## Chromatin structure-remodeling complex protein RSC14 (LDB7) in Saccharomyces cerevisiae

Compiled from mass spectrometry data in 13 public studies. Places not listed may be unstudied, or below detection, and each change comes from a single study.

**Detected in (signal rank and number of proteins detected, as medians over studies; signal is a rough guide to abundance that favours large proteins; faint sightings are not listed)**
- cultured cells: #2200 of 3600 (11 studies, middle half 1700 to 2300)

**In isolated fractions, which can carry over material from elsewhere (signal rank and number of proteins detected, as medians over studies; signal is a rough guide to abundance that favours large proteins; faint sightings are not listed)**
- cultured cells, chromatin: #780 of 4000 (1 study)

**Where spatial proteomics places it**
- nucleus: yeast cells

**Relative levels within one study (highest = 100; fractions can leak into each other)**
- fractions of cultured cells: 3,000 g pellet 100, 1,000 g pellet 93, 6,000 g pellet 76, 12,000 g pellet 67, down to cytosol 10

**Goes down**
- Zeocin vs untreated, in wild-type cells — chromatin fraction of alpha-factor G1-arrested Saccharomyces cerevisiae cells — 3.2x (n=3)
- ethanol vs glucose as carbon source, wild type — Saccharomyces cerevisiae cells — 1.5x (n=4)